**Protein content of mouse OT-I cytotoxic T lymphocytes after non-targeting CRISPR/Cas9 nucleofection (1 to 251 of 5024)**

OT-I cytotoxic T lymphocytes were grown from mouse spleen cells stimulated with the ovalbumin peptide SIINFEKL and kept in IL-2. Five days after stimulation they were electroporated with Cas9 ribonucleoproteins carrying a non-targeting guide RNA, and whole-cell pellets were collected three days later. These cells serve as the control for CRISPR gene deletion in primary T cells.

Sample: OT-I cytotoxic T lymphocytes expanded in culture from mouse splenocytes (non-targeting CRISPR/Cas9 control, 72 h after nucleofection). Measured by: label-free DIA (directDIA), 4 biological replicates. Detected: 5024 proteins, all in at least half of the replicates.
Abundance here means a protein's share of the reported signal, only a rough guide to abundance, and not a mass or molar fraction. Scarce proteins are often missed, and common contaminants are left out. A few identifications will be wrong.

1. Actb, Actin, cytoplasmic 1 [P60710]: 7.8%
2. H4c1, Histone H4 [P62806]: 3.7%
3. H2bc7/H2bc9/H2bc4, Histone H2B type 1-F/J/L [P10853]: 2.7%
4. Gapdh, Glyceraldehyde-3-phosphate dehydrogenase [P16858]: 2.3%
5. H2ac4/H2ac6/H2ac7/…, Histone H2A type 1-B [C0HKE1]: 2.2%
6. Eno1, Alpha-enolase [P17182]: 1.5%
7. Eef1a1, Elongation factor 1-alpha 1 [P10126]: 1.4%
8. Vim, Vimentin [P20152]: 1.4%
9. Hspa8, Heat shock cognate 71 kDa protein [P63017]: 1.3%
10. Hsp90ab1, Heat shock protein HSP 90-beta [P11499]: 1.2%
11. H1-3, Histone H1.3 [P43277]: 1.2%
12. Gzmb, Granzyme B(G,H) [P04187]: 1.1%
13. Pkm, Pyruvate kinase PKM [P52480]: 1.1%
14. Ppia, Peptidyl-prolyl cis-trans isomerase A [P17742]: 0.86%
15. Tuba1a, Tubulin alpha-1A chain [P68369]: 0.83%
16. Eef2, Elongation factor 2 [P58252]: 0.8%
17. Ldha, L-lactate dehydrogenase A chain [P06151]: 0.79%
18. Tubb4b, Tubulin beta-4B chain [P68372]: 0.77%
19. Lcp1, Plastin-2 [Q61233]: 0.72%
20. Pgk1, Phosphoglycerate kinase 1 [P09411]: 0.67%
21. H3-5/H3-3a, Histone H3.3C [P02301]: 0.63%
22. Aldoa, Fructose-bisphosphate aldolase A [P05064]: 0.6%
23. Ncl, Nucleolin [P09405]: 0.54%
24. Myh9, Myosin-9 [Q8VDD5]: 0.52%
25. Npm1, Nucleophosmin [Q61937]: 0.45%
26. Eif4a1, Eukaryotic initiation factor 4A-I [P60843]: 0.41%
27. H1-5, Histone H1.5 [P43276]: 0.41%
28. Cfl1, Cofilin-1 [P18760]: 0.39%
29. Hsp90aa1, Heat shock protein HSP 90-alpha [P07901]: 0.39%
30. Pfn1, Profilin-1 [P62962]: 0.38%
31. Coro1a, Coronin-1A [O89053]: 0.35%
32. Gzma, Granzyme A [P11032]: 0.35%
33. Rps27a, Ubiquitin-ribosomal protein eS31 fusion protein [P62983]: 0.35%
34. Rps3, Small ribosomal subunit protein uS3 [P62908]: 0.35%
35. Atp5f1b, ATP synthase F(1) complex catalytic subunit beta, mitochondrial [P56480]: 0.33%
36. Pdia3, Protein disulfide-isomerase A3 [P27773]: 0.33%
37. Hspa5, Endoplasmic reticulum chaperone BiP [P20029]: 0.32%
38. Atp5f1a, ATP synthase F(1) complex subunit alpha, mitochondrial [Q03265]: 0.32%
39. Hspd1, 60 kDa heat shock protein, mitochondrial [P63038]: 0.3%
40. Tpi1, Triosephosphate isomerase [P17751]: 0.3%
41. Rack1, Small ribosomal subunit protein RACK1 [P68040]: 0.3%
42. Hsp90b1, Endoplasmin [P08113]: 0.28%
43. Anxa6, Annexin A6 [P14824]: 0.28%
44. Fasn, Fatty acid synthase [P19096]: 0.28%
45. Slc25a5, ADP/ATP translocase 2 [P51881]: 0.28%
46. Tkt, Transketolase [P40142]: 0.28%
47. Lgals1, Galectin-1 [P16045]: 0.28%
48. Rpl4, Large ribosomal subunit protein uL4 [Q9D8E6]: 0.27%
49. Rpsa, Small ribosomal subunit protein uS2 [P14206]: 0.27%
50. H1-4, Histone H1.4 [P43274]: 0.26%
51. Hnrnpk, Heterogeneous nuclear ribonucleoprotein K [P61979]: 0.25%
52. Nme2, Nucleoside diphosphate kinase B [Q01768]: 0.25%
53. Rps4x, Small ribosomal subunit protein eS4 [P62702]: 0.25%
54. Rps3a, Small ribosomal subunit protein eS1 [P97351]: 0.24%
55. Rpl7, Large ribosomal subunit protein uL30 [P14148]: 0.23%
56. Hnrnpa2b1, Heterogeneous nuclear ribonucleoproteins A2/B1 [O88569]: 0.22%
57. Hnrnpu, Heterogeneous nuclear ribonucleoprotein U [Q8VEK3]: 0.22%
58. Rpl6, Large ribosomal subunit protein eL6 [P47911]: 0.22%
59. Ran, GTP-binding nuclear protein Ran [P62827]: 0.22%
60. Eif5a, Eukaryotic translation initiation factor 5A-1 [P63242]: 0.22%
61. Rps2, Small ribosomal subunit protein uS5 [P25444]: 0.21%
62. Pgam1, Phosphoglycerate mutase 1 [Q9DBJ1]: 0.21%
63. Prdx1, Peroxiredoxin-1 [P35700]: 0.2%
64. Tubb5, Tubulin beta-5 chain [P99024]: 0.2%
65. Rplp2, Large ribosomal subunit protein P2 [P99027]: 0.2%
66. Rps16, Small ribosomal subunit protein uS9 [P14131]: 0.2%
67. Mdh2, Malate dehydrogenase, mitochondrial [P08249]: 0.2%
68. Calr, Calreticulin [P14211]: 0.2%
69. Mif, Macrophage migration inhibitory factor [P34884]: 0.19%
70. Eef1g, Elongation factor 1-gamma [Q9D8N0]: 0.19%
71. Rpl3, Large ribosomal subunit protein uL3 [P27659]: 0.18%
72. Eno3, Beta-enolase [P21550]: 0.18%
73. Vcp, Transitional endoplasmic reticulum ATPase [Q01853]: 0.18%
74. Rps9, Small ribosomal subunit protein uS4 [Q6ZWN5]: 0.18%
75. Pcna, Proliferating cell nuclear antigen [P17918]: 0.18%
76. Rps18, Small ribosomal subunit protein uS13 [P62270]: 0.18%
77. Tagln2, Transgelin-2 [Q9WVA4]: 0.18%
78. H1-1, Histone H1.1 [P43275]: 0.18%
79. Rpl7a, Large ribosomal subunit protein eL8 [P12970]: 0.18%
80. Top2a, DNA topoisomerase 2-alpha [Q01320]: 0.17%
81. H1-2, Histone H1.2 [P15864]: 0.17%
82. Rplp0, Large ribosomal subunit protein uL10 [P14869]: 0.17%
83. Tln1, Talin-1 [P26039]: 0.17%
84. Hspa9, Stress-70 protein, mitochondrial [P38647]: 0.16%
85. Thy1, Thy-1 membrane glycoprotein [P01831]: 0.16%
86. Hnrnpm, Heterogeneous nuclear ribonucleoprotein M [Q9D0E1]: 0.16%
87. Rps8, Small ribosomal subunit protein eS8 [P62242]: 0.16%
88. Cltc, Clathrin heavy chain 1 [Q68FD5]: 0.16%
89. Cct8, T-complex protein 1 subunit theta [P42932]: 0.16%
90. Ywhaz, 14-3-3 protein zeta/delta [P63101]: 0.16%
91. Gpi, Glucose-6-phosphate isomerase [P06745]: 0.16%
92. Pabpc1, Polyadenylate-binding protein 1 [P29341]: 0.16%
93. Cct3, T-complex protein 1 subunit gamma [P80318]: 0.15%
94. Rpl18, Large ribosomal subunit protein eL18 [P35980]: 0.15%
95. Hnrnpa3, Heterogeneous nuclear ribonucleoprotein A3 [Q8BG05]: 0.15%
96. Tuba4a, Tubulin alpha-4A chain [P68368]: 0.15%
97. Phgdh, D-3-phosphoglycerate dehydrogenase [Q61753]: 0.15%
98. Ddx21, Nucleolar RNA helicase 2 [Q9JIK5]: 0.15%
99. Pa2g4, Proliferation-associated protein 2G4 [P50580]: 0.15%
100. Uba1, Ubiquitin-like modifier-activating enzyme 1 [Q02053]: 0.14%
101. Tubb2a, Tubulin beta-2A chain [Q7TMM9]: 0.14%
102. Anxa2, Annexin A2 [P07356]: 0.14%
103. Rps6, Small ribosomal subunit protein eS6 [P62754]: 0.14%
104. Arhgdia, Rho GDP-dissociation inhibitor 1 [Q99PT1]: 0.14%
105. Rps13, Small ribosomal subunit protein uS15 [P62301]: 0.14%
106. Mybbp1a, Myb-binding protein 1A [Q7TPV4]: 0.14%
107. Cct2, T-complex protein 1 subunit beta [P80314]: 0.14%
108. Rpl13, Large ribosomal subunit protein eL13 [P47963]: 0.14%
109. Rps25, Small ribosomal subunit protein eS25 [P62852]: 0.14%
110. Msn, Moesin [P26041]: 0.14%
111. Ddx39a, ATP-dependent RNA helicase DDX39A [Q8VDW0]: 0.13%
112. Tcp1, T-complex protein 1 subunit alpha [P11983]: 0.13%
113. Atic, Bifunctional purine biosynthesis protein ATIC [Q9CWJ9]: 0.13%
114. Shmt2, Serine hydroxymethyltransferase, mitochondrial [Q9CZN7]: 0.13%
115. Rpl8, Large ribosomal subunit protein uL2 [P62918]: 0.13%
116. Ptma, Prothymosin alpha [P26350]: 0.13%
117. Cad, Multifunctional protein CAD [B2RQC6]: 0.13%
118. Cct4, T-complex protein 1 subunit delta [P80315]: 0.13%
119. Ahnak, AHNAK nucleoprotein (desmoyokin) [E9Q616]: 0.13%
120. Calm1/Calm2/Calm3, Calmodulin-1 [P0DP26]: 0.13%
121. Plec, Plectin [Q9QXS1]: 0.12%
122. Rpl10a, Large ribosomal subunit protein uL1 [P53026]: 0.12%
123. Rdx, Radixin [P26043]: 0.12%
124. Rpl5, Large ribosomal subunit protein uL18 [P47962]: 0.12%
125. Actr3, Actin-related protein 3 [Q99JY9]: 0.12%
126. Rps19, Small ribosomal subunit protein eS19 [Q9CZX8]: 0.12%
127. Rpl27, Large ribosomal subunit protein eL27 [P61358]: 0.12%
128. Ptbp1, Polypyrimidine tract-binding protein 1 [P17225]: 0.12%
129. Rps7, Small ribosomal subunit protein eS7 [P62082]: 0.12%
130. Hmgb2, High mobility group protein B2 [P30681]: 0.12%
131. Hspe1, 10 kDa heat shock protein, mitochondrial [Q64433]: 0.11%
132. Rpl12, Large ribosomal subunit protein uL11 [P35979]: 0.11%
133. Ddx5, Probable ATP-dependent RNA helicase DDX5 [Q61656]: 0.11%
134. Rbmxl1, RNA binding motif protein, X-linked-like-1 [Q91VM5]: 0.11%
135. Actg1, Actin, cytoplasmic 2 [P63260]: 0.11%
136. Rpl23a, Large ribosomal subunit protein uL23 [P62751]: 0.11%
137. Tfrc, Transferrin receptor protein 1 [Q62351]: 0.11%
138. Lmnb1, Lamin-B1 [P14733]: 0.11%
139. Hnrnpl, Heterogeneous nuclear ribonucleoprotein L [Q8R081]: 0.11%
140. Eif3a, Eukaryotic translation initiation factor 3 subunit A [P23116]: 0.11%
141. Ywhae, 14-3-3 protein epsilon [P62259]: 0.11%
142. Actn4, Alpha-actinin-4 [P57780]: 0.11%
143. Vars1, Valine--tRNA ligase [Q9Z1Q9]: 0.11%
144. Ddx3x, ATP-dependent RNA helicase DDX3X [Q62167]: 0.11%
145. Ptprc, Receptor-type tyrosine-protein phosphatase C [P06800]: 0.11%
146. Arhgdib, Rho GDP-dissociation inhibitor 2 [Q61599]: 0.11%
147. Hnrnpa1, Heterogeneous nuclear ribonucleoprotein A1 [P49312]: 0.11%
148. Rpl13a, Large ribosomal subunit protein uL13 [P19253]: 0.1%
149. Kpnb1, Importin subunit beta-1 [P70168]: 0.1%
150. Cap1, Adenylyl cyclase-associated protein 1 [P40124]: 0.1%
151. Mki67, Proliferation marker protein Ki-67 [E9PVX6]: 0.1%
152. Cct5, T-complex protein 1 subunit epsilon [P80316]: 0.1%
153. Dync1h1, Cytoplasmic dynein 1 heavy chain 1 [Q9JHU4]: 0.1%
154. Rpl10, Large ribosomal subunit protein uL16 [Q6ZWV3]: 0.1%
155. Ybx1, Y-box-binding protein 1 [P62960]: 0.1%
156. Macroh2a1, Core histone macro-H2A.1 [Q9QZQ8]: 0.099%
157. Rps15a, Small ribosomal subunit protein uS8 [P62245]: 0.099%
158. Snd1, Staphylococcal nuclease domain-containing protein 1 [Q78PY7]: 0.099%
159. Sfpq, Splicing factor, proline- and glutamine-rich [Q8VIJ6]: 0.098%
160. Serbp1, SERPINE1 mRNA-binding protein 1 [Q9CY58]: 0.097%
161. Rps11, Small ribosomal subunit protein uS17 [P62281]: 0.097%
162. Cct7, T-complex protein 1 subunit eta [P80313]: 0.097%
163. Rps14, Small ribosomal subunit protein uS11 [P62264]: 0.096%
164. Hnrnph1, Heterogeneous nuclear ribonucleoprotein H [O35737]: 0.096%
165. Got2, Aspartate aminotransferase, mitochondrial [P05202]: 0.096%
166. Rpl23, Large ribosomal subunit protein uL14 [P62830]: 0.095%
167. Cndp2, Cytosolic non-specific dipeptidase [Q9D1A2]: 0.094%
168. Rps10, Small ribosomal subunit protein eS10 [P63325]: 0.094%
169. Hmgb1, High mobility group protein B1 [P63158]: 0.094%
170. Ahcy, Adenosylhomocysteinase [P50247]: 0.093%
171. Pfkp, ATP-dependent 6-phosphofructokinase, platelet type [Q9WUA3]: 0.093%
172. Clic1, Chloride intracellular channel protein 1 [Q9Z1Q5]: 0.093%
173. Hspa4, Heat shock 70 kDa protein 4 [Q61316]: 0.092%
174. Wdr1, WD repeat-containing protein 1 [O88342]: 0.091%
175. Cct6a, T-complex protein 1 subunit zeta [P80317]: 0.09%
176. Aco2, Aconitate hydratase, mitochondrial [Q99KI0]: 0.09%
177. Rpl17, Large ribosomal subunit protein uL22 [Q9CPR4]: 0.089%
178. Ywhag, 14-3-3 protein gamma [P61982]: 0.089%
179. Mcm5, DNA replication licensing factor MCM5 [P49718]: 0.089%
180. P4hb, Protein disulfide-isomerase [P09103]: 0.088%
181. Rpl27a, Large ribosomal subunit protein uL15 [P14115]: 0.088%
182. Mcm3, DNA replication licensing factor MCM3 [P25206]: 0.088%
183. Pcbp2, Poly(rC)-binding protein 2 [Q61990]: 0.087%
184. Rpl14, Large ribosomal subunit protein eL14 [Q9CR57]: 0.087%
185. Ddx17, Probable ATP-dependent RNA helicase DDX17 [Q501J6]: 0.087%
186. Rps12, Small ribosomal subunit protein eS12 [P63323]: 0.086%
187. Ppib, Peptidyl-prolyl cis-trans isomerase B [P24369]: 0.085%
188. Rps17, Small ribosomal subunit protein eS17 [P63276]: 0.085%
189. Psme1, Proteasome activator complex subunit 1 [P97371]: 0.084%
190. Hnrnpc, Heterogeneous nuclear ribonucleoproteins C1/C2 [Q9Z204]: 0.084%
191. Stip1, Stress-induced-phosphoprotein 1 [Q60864]: 0.083%
192. Tpm3, Tropomyosin alpha-3 chain [P21107]: 0.083%
193. Nono, Non-POU domain-containing octamer-binding protein [Q99K48]: 0.081%
194. Dars1, Aspartate--tRNA ligase, cytoplasmic [Q922B2]: 0.081%
195. Rpl26, Large ribosomal subunit protein uL24 [P61255]: 0.081%
196. Pcbp1, Poly(rC)-binding protein 1 [P60335]: 0.081%
197. H2ac21, Histone H2A type 2-B [Q64522]: 0.08%
198. Mcm6, DNA replication licensing factor MCM6 [P97311]: 0.08%
199. Rpl24, Large ribosomal subunit protein eL24 [Q8BP67]: 0.079%
200. Dhx9, ATP-dependent RNA helicase A [O70133]: 0.079%
201. Phb2, Prohibitin-2 [O35129]: 0.079%
202. Rpl18a, Large ribosomal subunit protein eL20 [P62717]: 0.079%
203. Canx, Calnexin [P35564]: 0.078%
204. Rpn1, Dolichyl-diphosphooligosaccharide--protein glycosyltransferase subunit 1 [Q91YQ5]: 0.078%
205. Iqgap1, Ras GTPase-activating-like protein IQGAP1 [Q9JKF1]: 0.078%
206. Cs, Citrate synthase, mitochondrial [Q9CZU6]: 0.078%
207. Myl6, Myosin light polypeptide 6 [Q60605]: 0.078%
208. Capzb, F-actin-capping protein subunit beta [P47757]: 0.077%
209. Rpl35a, Large ribosomal subunit protein eL33 [O55142]: 0.077%
210. Eftud2, 116 kDa U5 small nuclear ribonucleoprotein component [O08810]: 0.077%
211. Rpl11, Large ribosomal subunit protein uL5 [Q9CXW4]: 0.076%
212. Rpl9, Large ribosomal subunit protein uL6 [P51410]: 0.076%
213. Dnmt1, DNA (cytosine-5)-methyltransferase 1 [P13864]: 0.076%
214. Mcm2, DNA replication licensing factor MCM2 [P97310]: 0.076%
215. Rac1, Ras-related C3 botulinum toxin substrate 1 [P63001]: 0.076%
216. Rpl30, Large ribosomal subunit protein eL30 [P62889]: 0.076%
217. Prpf8, Pre-mRNA-processing-splicing factor 8 [Q99PV0]: 0.075%
218. Esyt1, Extended synaptotagmin-1 [Q3U7R1]: 0.075%
219. Snrnp200, U5 small nuclear ribonucleoprotein 200 kDa helicase [Q6P4T2]: 0.074%
220. Mthfd1, C-1-tetrahydrofolate synthase, cytoplasmic [Q922D8]: 0.074%
221. Mcm7, DNA replication licensing factor MCM7 [Q61881]: 0.074%
222. Vdac1, Non-selective voltage-gated ion channel VDAC1 [Q60932]: 0.074%
223. Tmsb4x, Thymosin beta-4 [P20065]: 0.073%
224. Hnrnpf, Heterogeneous nuclear ribonucleoprotein F [Q9Z2X1]: 0.073%
225. Gdi2, Rab GDP dissociation inhibitor beta [Q61598]: 0.073%
226. Srsf1, Serine/arginine-rich splicing factor 1 [Q6PDM2]: 0.072%
227. Gart, Trifunctional purine biosynthetic protein adenosine-3 [Q64737]: 0.072%
228. Dpysl2, Dihydropyrimidinase-related protein 2 [O08553]: 0.072%
229. Rpl35, Large ribosomal subunit protein uL29 [Q6ZWV7]: 0.071%
230. Mthfd1l, Monofunctional C1-tetrahydrofolate synthase, mitochondrial [Q3V3R1]: 0.071%
231. Park7, Parkinson disease protein 7 homolog [Q99LX0]: 0.071%
232. Psat1, Phosphoserine aminotransferase [Q99K85]: 0.071%
233. Rps5, Small ribosomal subunit protein uS7 [P97461]: 0.071%
234. Eprs1, Bifunctional glutamate/proline--tRNA ligase [Q8CGC7]: 0.071%
235. Impdh2, Inosine-5'-monophosphate dehydrogenase 2 [P24547]: 0.07%
236. Fermt3, Fermitin family homolog 3 [Q8K1B8]: 0.069%
237. Sod1, Superoxide dismutase [Cu-Zn] [P08228]: 0.069%
238. Eef1d, Elongation factor 1-delta [P57776]: 0.069%
239. Rps20, Small ribosomal subunit protein uS10 [P60867]: 0.068%
240. Rpl22, Large ribosomal subunit protein eL22 [P67984]: 0.068%
241. Mcm4, DNA replication licensing factor MCM4 [P49717]: 0.068%
242. Sf3b1, Splicing factor 3B subunit 1 [Q99NB9]: 0.067%
243. Acly, ATP-citrate synthase [Q91V92]: 0.067%
244. Pdcd6ip, Programmed cell death 6-interacting protein [Q9WU78]: 0.067%
245. Capza1, F-actin-capping protein subunit alpha-1 [P47753]: 0.067%
246. Arpc1b, Actin-related protein 2/3 complex subunit 1B [Q9WV32]: 0.066%
247. Sf3b3, Splicing factor 3B subunit 3 [Q921M3]: 0.066%
248. Acta1, Actin, alpha skeletal muscle [P68134]: 0.065%
249. Rplp1, Large ribosomal subunit protein P1 [P47955]: 0.065%
250. Tubb6, Tubulin beta-6 chain [Q922F4]: 0.065%
251. Eif3b, Eukaryotic translation initiation factor 3 subunit B [Q8JZQ9]: 0.064%

Cytoskeletal proteins, histones and glycolytic enzymes fill the top of the list, as expected for rapidly dividing activated lymphocytes relying heavily on glycolysis. The cytotoxic granule proteases granzyme B and granzyme A rank among the most abundant proteins, a hallmark of effector CD8 T cells. The leukocyte-specific actin regulators plastin-2 and coronin-1A are also prominent.